== meg-1 (Protein meg-1), Caenorhabditis elegans ==

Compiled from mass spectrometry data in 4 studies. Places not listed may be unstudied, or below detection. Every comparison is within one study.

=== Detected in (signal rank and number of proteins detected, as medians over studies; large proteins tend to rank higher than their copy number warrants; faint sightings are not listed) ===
- young adult | #3400 of 5400 (1 study)

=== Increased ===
- cisplatin (300 ug/ml, 6 h) vs untreated [1-day-old adult Caenorhabditis elegans wild-type worms]: 1.8-fold (n=4)
- cisplatin (300 ug/ml, 6 h) vs untreated, in sek-1 mutants [1-day-old adult Caenorhabditis elegans sek-1 mutant worms]: 2.1-fold (n=4)

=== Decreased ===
- ncl-1 RNAi vs control RNAi at adult day 2 [whole adult Caenorhabditis elegans worms fed E. coli HT115]: 1.7-fold (n=5)
- ncl-1 RNAi vs control RNAi at adult day 12 [whole adult Caenorhabditis elegans worms fed E. coli HT115]: 2-fold (n=5)
- metformin (100 mM) vs untreated, in wild-type worms [whole wild-type Caenorhabditis elegans worms grown on E. coli]: 1.6-fold (n=3)

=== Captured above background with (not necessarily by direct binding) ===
- MEG-1::GFP pull-down vs untagged N2 control [anti-GFP pull-downs from embryos of Caenorhabditis elegans]: 88-fold (n=2)